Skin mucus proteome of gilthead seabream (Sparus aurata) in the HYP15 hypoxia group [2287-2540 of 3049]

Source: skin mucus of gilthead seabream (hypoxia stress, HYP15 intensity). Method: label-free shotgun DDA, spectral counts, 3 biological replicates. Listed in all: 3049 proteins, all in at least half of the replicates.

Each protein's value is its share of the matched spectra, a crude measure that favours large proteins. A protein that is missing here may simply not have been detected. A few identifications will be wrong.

- KIF5C Kinesin-like protein — 50 ppm
- rmdn1 Regulator of microtubule dynamics protein 1 — 50 ppm
- SNX7 Sorting nexin 7 — 50 ppm
- NUDCD3 NudC domain-containing protein 3 — 50 ppm
- SIRT2 NAD-dependent protein deacetylase — 50 ppm
- tpk1 Thiamine pyrophosphokinase — 50 ppm
- PPP1R9B Protein phosphatase 1 regulatory subunit 9B — 50 ppm
- NUP58 Nucleoporin 58 — 50 ppm
- LARS2 leucine--tRNA ligase — 50 ppm
- sh3yl1 SH3 domain-containing YSC84-like protein 1 — 50 ppm
- LARP1 La ribonucleoprotein 1, translational regulator — 50 ppm
- CHD8 Chromodomain-helicase-DNA-binding protein 8 — 50 ppm
- pycr1a Pyrroline-5-carboxylate reductase — 50 ppm
- PPFIA1 PTPRF interacting protein alpha 1 — 50 ppm
- ap1m3 Adaptor related protein complex 1 subunit mu 3 — 50 ppm
- bcl2l13 BCL2 like 13 — 50 ppm
- TOX2 TOX high mobility group box family member 2 — 50 ppm
- THOC3 THO complex subunit 3 — 50 ppm
- USP19 ubiquitinyl hydrolase 1 — 50 ppm
- SBF1 SET binding factor 1 — 50 ppm
- FERRY3 FERRY endosomal RAB5 effector complex subunit 3 — 50 ppm
- rragca Ras-related GTP-binding protein — 50 ppm
- PPP4R3A Serine/threonine-protein phosphatase 4 regulatory subunit 3 — 50 ppm
- cbx1a Chromobox 1 — 50 ppm
- rps27.2 40S ribosomal protein S27 — 50 ppm
- LOC115588430 Ribosomal RNA processing protein 1 homolog B-like — 50 ppm
- SLU7 Pre-mRNA-splicing factor SLU7 — 50 ppm
- HAT1 Histone acetyltransferase type B catalytic subunit — 50 ppm
- LOC115594838 GTPase IMAP family member 9-like — 50 ppm
- lin7c Protein lin-7 homolog — 50 ppm
- VPS16 Vacuolar protein sorting-associated protein 16 homolog — 50 ppm
- BTAF1 B-TFIID TATA-box binding protein associated factor 1 — 50 ppm
- PPP4C Serine/threonine-protein phosphatase — 50 ppm
- YTHDF2 YTH domain-containing family protein — 50 ppm
- RABAC1 PRA1 family protein — 50 ppm
- SUPT5H Transcription elongation factor SPT5 — 50 ppm
- TANGO2 Transport and golgi organization 2 homolog (Drosophila) — 50 ppm
- SNRPD3 Small nuclear ribonucleoprotein Sm D3 — 50 ppm
- PWP1 Periodic tryptophan protein 1 homolog — 50 ppm
- LOC115580872 Matrin-type domain-containing protein — 50 ppm
- matr3l1.2 Matrin 3-like 1.1 — 50 ppm
- KCTD5 Potassium channel tetramerization domain containing 5 — 50 ppm
- SPATA20 Spermatosis associated 20 — 50 ppm
- DNTTIP1 Deoxynucleotidyltransferase terminal-interacting protein 1 — 50 ppm
- LOC115592890 Golgi phosphoprotein 3 — 50 ppm
- ANKRD44 Ankyrin repeat domain 44 — 50 ppm
- STRIP1 Striatin interacting protein 1 — 50 ppm
- casp8 Caspase-8 — 50 ppm
- ACSL3 long-chain-fatty-acid--CoA ligase — 50 ppm
- SRSF3 Serine/arginine-rich splicing factor 3 — 50 ppm
- TRAPPC4 Trafficking protein particle complex subunit — 50 ppm
- NIFK Nucleolar protein interacting with the FHA domain of MKI67 — 50 ppm
- PRPF18 Pre-mRNA-splicing factor 18 — 50 ppm
- GORASP2 Golgi reassembly stacking protein 2 — 50 ppm
- malt1 MALT paracaspase 1 — 50 ppm
- VPS11 Vacuolar protein sorting-associated protein 11 homolog — 50 ppm
- ATP5J ATP synthase-coupling factor 6, mitochondrial — 50 ppm
- A0A671Z068 Tripartite motif containing 25, like — 50 ppm
- MCEE Methylmalonyl-CoA epimerase, mitochondrial — 50 ppm
- ppm1f Protein phosphatase 1E — 50 ppm
- rbp5 Cellular retinoic acid-binding protein 1 — 50 ppm
- A0A671YES1 Zgc:123217 — 50 ppm
- ABI2 Abl-interactor 2b — 50 ppm
- MICU2 Mitochondrial calcium uptake 2 — 50 ppm
- srrm1 Serine/arginine repetitive matrix protein 1 — 50 ppm
- BAIAP2L1 BAR/IMD domain-containing adapter protein 2-like 1 — 50 ppm
- Spau-DAA MHC class II alpha antigen — 50 ppm
- TTC27 Tetratricopeptide repeat protein 27 — 50 ppm
- RELCH RAB11 binding and LisH domain, coiled-coil and HEAT repeat containing — 50 ppm
- PIK3C2A Phosphatidylinositol 4-phosphate 3-kinase C2 domain-containing subunit alpha — 50 ppm
- ik IK cytokine — 50 ppm
- GMFB Glia maturation factor — 50 ppm
- MTPN Myotrophin — 50 ppm
- MAPK1 Mitogen-activated protein kinase — 50 ppm
- METTL13 eEF1A lysine and N-terminal methyltransferase — 50 ppm
- PTPA Serine/threonine-protein phosphatase 2A activator — 50 ppm
- ACOT13 Acyl-coenzyme A thioesterase 13 — 50 ppm
- MIX23 Protein MIX23 — 50 ppm
- IQGAP2 IQ motif containing GTPase activating protein 2 — 50 ppm
- MAD1L1 Mitotic spindle assembly checkpoint protein MAD1 — 49 ppm
- acsl2 Long-chain-fatty-acid--CoA ligase — 49 ppm
- cfd trypsin — 49 ppm
- USP8 Ubiquitin carboxyl-terminal hydrolase 8 — 49 ppm
- CYRIA Family with sequence similarity 49 member A — 49 ppm
- ppp2r5cb Serine/threonine protein phosphatase 2A regulatory subunit — 49 ppm
- LOC115593594 H15 domain-containing protein — 49 ppm
- TBC1D10A TBC1 domain family member 10A — 49 ppm
- USP15 Ubiquitin carboxyl-terminal hydrolase 15 — 49 ppm
- ACADSB Short/branched chain specific acyl-CoA dehydrogenase, mitochondrial — 49 ppm
- POFUT1 GDP-fucose protein O-fucosyltransferase 1 — 49 ppm
- NUP133 Nuclear pore complex protein Nup133 — 49 ppm
- STX12 Syntaxin-12 — 49 ppm
- UBE4B Ubiquitin conjugation factor E4 B — 49 ppm
- GOPC Golgi-associated PDZ and coiled-coil motif-containing protein — 49 ppm
- A0A671YZW1 C-type lectin domain-containing protein — 49 ppm
- LOC115579165 Phosphatidylinositol-4-phosphate 5-kinase, type I, alpha, a — 43 ppm
- LOC115576232 Zgc:100868 — 43 ppm
- MYEF2 Myelin expression factor 2 — 43 ppm
- DCXR Dicarbonyl/L-xylulose reductase — 43 ppm
- LOC115576002 Keratin, type I cytoskeletal 13-like — 43 ppm
- TTC7B Tetratricopeptide repeat protein 7B — 43 ppm
- cntf Uncharacterized LOC115580108 — 43 ppm
- TNIK non-specific serine/threonine protein kinase — 43 ppm
- DHX8 ATP-dependent RNA helicase DHX8 — 43 ppm
- soul4 Heme-binding protein soul4 — 43 ppm
- si:dkey-19e4.5 peptidyl-tRNA hydrolase — 43 ppm
- GOLM2 Protein GOLM2 — 43 ppm
- PLCG1 1-phosphatidylinositol 4,5-bisphosphate phosphodiesterase gamma — 43 ppm
- HMBS Porphobilinogen deaminase — 43 ppm
- ACSL4 long-chain-fatty-acid--CoA ligase — 43 ppm
- ccdc115 Vacuolar ATPase assembly protein VMA22 — 43 ppm
- nub1 Negative regulator of ubiquitin-like proteins 1 — 43 ppm
- map7b Ensconsin — 43 ppm
- HEATR3 HEAT repeat containing 3 — 43 ppm
- SUPT16H FACT complex subunit — 43 ppm
- LOC115586257 Septin — 43 ppm
- DYM Dymeclin — 43 ppm
- EIF4A3 RNA helicase — 43 ppm
- LOC115587370 non-specific serine/threonine protein kinase — 43 ppm
- DPP7 Dipeptidyl peptidase 2 — 43 ppm
- TAF6 Transcription initiation factor TFIID subunit 6 — 43 ppm
- LOC115585216 Tubulin alpha chain — 43 ppm
- atox1 Copper transport protein ATOX1 — 43 ppm
- LOC115583443 Calcium-transporting ATPase — 43 ppm
- LOC115571345 Myosin light chain kinase, smooth muscle-like — 43 ppm
- RNASEH2B Ribonuclease H2 subunit B — 43 ppm
- A0A671UHJ9 NACHT domain-containing protein — 43 ppm
- ATP5PB ATP synthase subunit b — 43 ppm
- ANXA5 Annexin — 43 ppm
- tma7 Translation machinery associated 7 homolog — 43 ppm
- LOC115580822 Carboxylic ester hydrolase — 43 ppm
- IRF6 Interferon regulatory factor 6 — 43 ppm
- RBM25 RNA binding motif protein 25b — 43 ppm
- LOC115571931 Uridylate-specific endoribonuclease — 43 ppm
- cdc42 Cell division control protein 42 homolog — 43 ppm
- WASF2 Wiskott-Aldrich syndrome protein family member — 43 ppm
- lyrm4 Complex 1 LYR protein domain-containing protein — 43 ppm
- kctd17 Potassium channel tetramerization domain containing 17 — 43 ppm
- PHF24 PHD finger protein 24 — 43 ppm
- AP1M1 AP-1 complex subunit mu-1 — 43 ppm
- STXBP5 Syntaxin-binding protein 5-like — 43 ppm
- CDC73 Parafibromin — 43 ppm
- MON2 Protein MON2 homolog — 43 ppm
- MINK1 non-specific serine/threonine protein kinase — 43 ppm
- PPAT Amidophosphoribosyltransferase — 43 ppm
- zgc:152774 Zgc:152774 — 43 ppm
- PCNP PEST proteolytic signal-containing nuclear protein — 43 ppm
- STX7 Syntaxin-7 — 43 ppm
- ANKMY2 Ankyrin repeat and MYND domain-containing protein 2 — 43 ppm
- TPPP3 Tubulin polymerization-promoting protein family member 3 — 43 ppm
- UBAP1 Ubiquitin-associated protein 1 — 43 ppm
- ARHGAP4 Rho GTPase activating protein 4 — 43 ppm
- ppp4r2b Protein phosphatase 4, regulatory subunit 2b — 43 ppm
- si:ch73-252i11.1 Si:ch73-252i11.1 — 43 ppm
- AHSA1 Activator of 90 kDa heat shock protein ATPase homolog 1 — 43 ppm
- SSU72L6 RNA polymerase II subunit A C-terminal domain phosphatase SSU72 — 43 ppm
- POLR2H DNA-directed RNA polymerases I, II, and III subunit RPABC3 — 43 ppm
- RABIF Guanine nucleotide exchange factor MSS4 — 43 ppm
- PEA15 Astrocytic phosphoprotein PEA-15 — 43 ppm
- LOC115581768 ISG15 ubiquitin like modifier — 43 ppm
- SCFD2 Sec1 family domain containing 2 — 43 ppm
- st14 ST14 transmembrane serine protease matriptase — 43 ppm
- NELFE Negative elongation factor E — 43 ppm
- VPS35L VPS35 endosomal protein-sorting factor-like — 43 ppm
- DDX17 RNA helicase — 43 ppm
- NUP107 Nuclear pore complex protein — 43 ppm
- GIGYF1 GRB10 interacting GYF protein 1 — 43 ppm
- A0A671WWV1 Ig-like domain-containing protein — 43 ppm
- VPS26A VPS26, retromer complex component A — 43 ppm
- MYCBP2 E3 ubiquitin-protein ligase MYCBP2 — 43 ppm
- SSR1 Translocon-associated protein subunit alpha — 43 ppm
- PRKAB1 Protein kinase, AMP-activated, beta 1 non-catalytic subunit, b — 43 ppm
- dpf2 Double PHD fingers 2 — 43 ppm
- CHTOP Chromatin target of PRMT1a — 43 ppm
- LYPLA1 Acyl-protein thioesterase 1 — 43 ppm
- A0A671VDG2 Uncharacterized protein — 43 ppm
- A0A671Y9Q5 Uncharacterized protein — 43 ppm
- si:dkey-183c6.9 B box-type domain-containing protein — 43 ppm
- SASH3 SAM and SH3 domain containing 3 — 43 ppm
- CORO2A Coronin — 43 ppm
- GRB2 Growth factor receptor-bound protein 2b — 43 ppm
- prrc2a Proline-rich coiled-coil 2A — 43 ppm
- TBCC Tubulin-specific chaperone C — 43 ppm
- PLRG1 Pleiotropic regulator 1 — 43 ppm
- NUP160 Nucleoporin 160 — 43 ppm
- A0A671XRT6 Si:ch211-220f16.2 — 43 ppm
- SMARCD2 SWI/SNF related BAF chromatin remodeling complex subunit D2 — 43 ppm
- setd2 [histone H3]-lysine(36) N-trimethyltransferase — 43 ppm
- VPS54 Vacuolar protein sorting-associated protein 54 — 43 ppm
- CELF2 CUGBP Elav-like family member 2 — 43 ppm
- arrdc1a Arrestin domain containing 1a — 43 ppm
- TBK1 Serine/threonine-protein kinase TBK1 — 43 ppm
- LOC115573386 E2 ubiquitin-conjugating enzyme — 43 ppm
- PPP3CA Serine/threonine-protein phosphatase — 43 ppm
- NIPSNAP2 Nipsnap homolog 2 — 43 ppm
- exd3 Exonuclease 3'-5' domain containing 3 — 43 ppm
- DENND2D DENN/MADD domain containing 2Da — 43 ppm
- MAPKAPK3 non-specific serine/threonine protein kinase — 43 ppm
- NAGLU N-acetyl-alpha-glucosaminidase — 43 ppm
- HTATIP2 Protein HTATIP2 — 43 ppm
- EXOSC10 Exosome complex component 10 — 43 ppm
- SEC16A Protein transport protein sec16 — 43 ppm
- LONP1 endopeptidase La — 43 ppm
- FMR1 Fragile X messenger ribonucleoprotein 1 — 42 ppm
- apold1b Uncharacterized LOC115589539 — 42 ppm
- DNAJC8 DnaJ homolog subfamily C member 8 — 42 ppm
- CAT Catalase — 42 ppm
- UBR1 E3 ubiquitin-protein ligase — 42 ppm
- RABGGTB Geranylgeranyl transferase type-2 subunit beta — 42 ppm
- ARMH3 Armadillo like helical domain containing 3 — 42 ppm
- si:ch211-152p11.4 Si:ch211-152p11.4 — 42 ppm
- gpkow G-patch domain and KOW motifs-containing protein — 42 ppm
- PSMG3 Proteasome (prosome, macropain) assembly chaperone 3 — 42 ppm
- LOC115584909 Sulfotransferase — 42 ppm
- cdc34a E2 ubiquitin-conjugating enzyme — 42 ppm
- TNPO3 Transportin-3 — 42 ppm
- TRMT112 Multifunctional methyltransferase subunit TRM112-like protein — 42 ppm
- NCK2 Cytoplasmic protein — 42 ppm
- PMPCB Mitochondrial-processing peptidase subunit beta — 42 ppm
- LOC115589113 E3 ubiquitin-protein ligase TRIM39-like — 42 ppm
- NUP188 Nucleoporin NUP188 — 42 ppm
- si:dkey-103j14.5 Isoaspartyl peptidase/L-asparaginase — 42 ppm
- GRPEL1 GrpE protein homolog — 42 ppm
- jpt1 Jupiter microtubule associated homolog 1b — 42 ppm
- mtss1 MTSS I-BAR domain containing 1 — 42 ppm
- ESRP2 Epithelial splicing regulatory protein 2 — 42 ppm
- COX6B1B Cytochrome c oxidase subunit 6B1 — 42 ppm
- WIPI2 WD repeat domain, phosphoinositide interacting 2 — 42 ppm
- HYAL1 Hyaluronidase — 42 ppm
- NECTIN1 Nectin cell adhesion molecule 1 — 42 ppm
- RHPN2 Rhophilin, Rho GTPase binding protein 2 — 42 ppm
- LOC115575434 Immunoglobulin lambda-1 light chain-like — 36 ppm
- ATP2A2 Sarcoplasmic/endoplasmic reticulum calcium ATPase 2 — 36 ppm
- ube2l3b E2 ubiquitin-conjugating enzyme — 36 ppm
- A0A671WY18 Ig-like domain-containing protein — 36 ppm
- PPIH Peptidyl-prolyl cis-trans isomerase — 36 ppm
- slc4a1ap Solute carrier family 4 member 1 adaptor protein — 36 ppm
- PTS 6-pyruvoyl tetrahydrobiopterin synthase — 36 ppm
- NOMO2 NODAL modulator 1 — 36 ppm
- gnpda2 Glucosamine-6-phosphate isomerase — 36 ppm
- RAB27A small monomeric GTPase — 36 ppm
- PURA Purine-rich element binding protein Aa — 36 ppm
- STXBP2 Syntaxin binding protein 2 — 36 ppm
- CUL5 Cullin-5 — 36 ppm
- A0A671XZA1 Tripartite motif containing 35-12 — 36 ppm
- rbm42 RNA-binding protein 42 — 36 ppm
- LOC115569878 NACHT domain-containing protein — 36 ppm
- LOC115591691 Mast cell protease 2-like — 36 ppm
- A0A671U532 Phospholipase A2 — 36 ppm
- LAMTOR3 Late endosomal/lysosomal adaptor, MAPK and MTOR activator 3 — 36 ppm
- NUCB2 Nucleobindin 2a — 36 ppm
- pvalb9 Parvalbumin — 36 ppm
- ANKRD22 Ankyrin repeat domain 22 — 36 ppm
- BCAS3 BCAS3 microtubule associated cell migration factor — 36 ppm